# 2-Methylbenzoic acid

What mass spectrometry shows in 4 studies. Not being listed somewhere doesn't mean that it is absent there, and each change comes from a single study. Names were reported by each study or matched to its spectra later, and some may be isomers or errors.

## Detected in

- saliva (Homo sapiens)  1 study
- blood serum (Homo sapiens)  1 study
- colon (Mus musculus)  1 study
- urine (Rattus norvegicus)  1 study